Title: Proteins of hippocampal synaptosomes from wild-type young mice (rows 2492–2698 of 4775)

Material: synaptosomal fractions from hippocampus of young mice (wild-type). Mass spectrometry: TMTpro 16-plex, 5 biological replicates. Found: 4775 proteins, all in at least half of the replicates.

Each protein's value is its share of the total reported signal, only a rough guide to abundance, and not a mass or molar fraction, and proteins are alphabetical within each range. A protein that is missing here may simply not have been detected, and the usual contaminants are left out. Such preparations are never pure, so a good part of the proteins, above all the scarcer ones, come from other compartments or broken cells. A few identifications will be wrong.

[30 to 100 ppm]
gene	annotated in
Abraxas2	cytoplasm and nucleus
Adcy8	cell membrane and basolateral cell membrane
Adprh	
Adsl	
Afg1l	mitochondrion
Ago1/Ago3	cytoplasm and p-body
Aifm3	mitochondrion
Akt2	cytoplasm and nucleus
Amacr	peroxisome and mitochondrion
Ankrd28	nucleus and nucleoplasm
Ap3m1/Ap3m2	Golgi and cytoplasmic vesicle membrane
Aplp2	cell membrane and nucleus
Aprt	cytoplasm
Arhgap12	
Arhgef18	cytoplasm and cytoskeleton
Arxes2	endoplasmic reticulum
Ate1	nucleus and cytoplasm
Atg9a	preautophagosomal structure membrane and cytoplasmic vesicle
Atp8a2	membrane and Golgi
Bicd1	Golgi
Bin2	cytoplasm and cell projection
Brox	nucleus
Camkk1	cytoplasm and nucleus
Carm1	nucleus and cytoplasm
Cbr3	cytoplasm
Chgb	secreted
Chmp1a	cytoplasm and endosome membrane
Chp1	nucleus and cytoplasm
Clstn2/Clstn1	postsynaptic cell membrane and endoplasmic reticulum
Clvs1	Golgi and early endosome membrane
Clvs2/Clvs1	Golgi and early endosome membrane
Cnih2	endoplasmic reticulum and postsynaptic density
Cnr1	cell membrane and mitochondrion
Coa7	mitochondrion
Cops7a	cytoplasm and nucleus
Cox6a1	mitochondrion
Cpt2	mitochondrion
Csnk1g1	cytoplasm
Dcaf7	cytoplasm and nucleus
Ddhd2	cytoplasm and cytosol
Dennd1a	cytoplasmic vesicle and clathrin-coated vesicle membrane
Dhx29	cytoplasm
Dnajb2	cytoplasm and nucleus
Dpy19l1	endoplasmic reticulum
Dsp	cell junction and desmosome
Eif3d	cytoplasm
Eif4e	cytoplasm and p-body
Eif5b	cytoplasm
Emc10	secreted and endoplasmic reticulum
Eml4	cytoplasm and cytoskeleton
Enoph1	cytoplasm and nucleus
Ephb3	cell membrane and cell projection
F3	membrane
F8a1	cytoplasm and nucleus
Faf1	nucleus
Fam185a	
Fam3c	secreted and cytoplasmic vesicle
Fgf12	nucleus
Fhl2	cytoplasm and nucleus
Fibcd1	membrane
Folh1	cell membrane
Fyn	cytoplasm and nucleus
Gabrb3	postsynaptic cell membrane and cell membrane
Galk1	
Galns	lysosome
Gga1	Golgi and endosome membrane
Gga3	Golgi and endosome membrane
Git2/Git1	
Gnal	cell membrane
Golga2	Golgi and endoplasmic reticulum
Golga4	cytoplasm and Golgi
Golph3	Golgi and mitochondrion
Golt1b	Golgi
Gprc5b	cell membrane and cytoplasmic vesicle membrane
Gprin3	
Gpsm1	cytoplasm and cytosol
Grin2d/Grin2b	cell membrane and postsynaptic cell membrane
Grm8	cell membrane
Gstk1	mitochondrion
Hdgf	nucleus and cytoplasm
Hectd1	
Hecw2	cytoplasm and cytoskeleton
Hnrnpc	nucleus
Hsd11b1	endoplasmic reticulum
Hsd17b11	endoplasmic reticulum and lipid droplet
Htra1	cell membrane and secreted
Ica1	cytoplasm and cytosol
Ilk	cell junction and focal adhesion
Inpp5f	membrane and clathrin-coated pit
Islr2	cell membrane
Itga6	cell membrane
Kcnip4	cell membrane and cytoplasm
Kdsr	endoplasmic reticulum
Kiaa0319l	cytoplasmic granule membrane and Golgi
Kifap3/Gspt1/Gspt2	
Ksr2	cytoplasm and membrane
Lamp1	lysosome and endosome membrane
Lclat1	endoplasmic reticulum
Lmna/Lmnb1/Lmnb2	nucleus and nucleoplasm
Lmtk2	membrane
Lrrc8b	cell membrane and endoplasmic reticulum
Lrrc8c	cell membrane and endoplasmic reticulum
Lrsam1	cytoplasm
Luc7l	
Lztfl1	cytoplasm
Map2k7	nucleus and cytoplasm
Map7d1	cytoplasm and cytoskeleton
Mboat7	endoplasmic reticulum
Mdp1	
Mlf2	cytoplasm and nucleus
Mlycd	cytoplasm and mitochondrion
Mmgt1	endoplasmic reticulum and Golgi
Mpp1	cell membrane and cell projection
Mrpl11	mitochondrion
Mrpl46	mitochondrion
Mrpl48	mitochondrion
Mrps9	mitochondrion
Mtcl2/Mtcl3/Mtcl1	secreted and cytoplasm
Mtpap	cytoplasm and mitochondrion
Mtss2	cytoplasm and cell projection
Mtus2	cytoplasm and cytoskeleton
Ndel1	cytoplasm and cytoskeleton
Nectin3	cell membrane and postsynaptic cell membrane
Nit2	cytoplasm
Nmt2/Nmt1	cytoplasm and membrane
Nova2	nucleus
Nrbp1	cytoplasm and cell cortex
Nsg2	membrane and Golgi
Nt5c2	cytoplasm and cytosol
Otud7a	cytoplasm and nucleus
Pacs2	endoplasmic reticulum and mitochondrion
Parp1	chromosome and nucleus
Pcdh19	cell membrane
Pcdhga4	cell membrane
Pgam2	
Pgrmc2	membrane and nucleus
Pgs1	mitochondrion
Phaf1	cytoplasm and preautophagosomal structure
Pigs	endoplasmic reticulum
Pik3r1	
Pip5k1a	cell membrane and cytoplasm
Pithd1	cytoplasm
Plcl1	cytoplasm
Plekhg5	cytoplasm and perinuclear region
Plgrkt	cell membrane
Poglut1	endoplasmic reticulum
Ppie/Ppif	nucleus
Pspc1	nucleus and nucleolus
Ptgfrn	endoplasmic reticulum and Golgi
Ptgr3	peroxisome
Pycr1/Pycr2	mitochondrion
Rab15	cell membrane
Rasa3	
Rbbp9	
Rdh13	mitochondrion
Rhog	cell membrane
Rnf141	membrane
Rpl10	cytoplasm
Rpl37a	cytoplasm
Rtn4ip1	mitochondrion
Rtn4rl2	cell membrane and membrane raft
Ruvbl1	nucleus and nucleoplasm
Scamp2	Golgi and recycling endosome membrane
Scamp4	membrane
Scn1b	cell membrane and perikaryon
Sec11a	endoplasmic reticulum
Selenos/Myh10	endoplasmic reticulum and cytoplasm
Sepsecs	cytoplasm
Serinc1	endoplasmic reticulum
Sipa1	nucleus and cytoplasm
Slc20a2	cell membrane and apical cell membrane
Slc39a12	membrane
Slc39a6	cell membrane and cell projection
Slc8a3	cell membrane and perikaryon
Smcr8	cytoplasm and nucleus
Sparcl1	secreted and extracellular space
Stard3nl	late endosome membrane
Stk26/Stk24/Stk25	cytoplasm and Golgi
Strip1	cytoplasm
Strip2/Strip1	cytoplasm
Stx18	endoplasmic reticulum and Golgi
Stxbp3	cytoplasm and cytosol
Surf1	mitochondrion
Sv2c	cytoplasmic vesicle and secretory vesicle
Syvn1	endoplasmic reticulum
Taok3	cytoplasm and cell membrane
Tbrg4	mitochondrion
Tcp11l1	
Tmem41b	endoplasmic reticulum and endomembrane system
Tmem43	endoplasmic reticulum and nucleus
Tns3	cell junction and focal adhesion
Tomm20	mitochondrion
Tomm40l	mitochondrion
Tpp1	lysosome and melanosome
Trappc6b	Golgi and endoplasmic reticulum
Ttc1	
Ttn/Dync1i1	cytoplasm and nucleus
Uba6	
Ubap2l	nucleus and chromosome
Ugt8	membrane and endoplasmic reticulum
Unc5c	cell membrane and cell surface
Unc80	cell membrane and cell projection
Use1	endoplasmic reticulum
Usp24	
Wasf3	cytoplasm and cytoskeleton
Xrn1	cytoplasm
Zyg11b	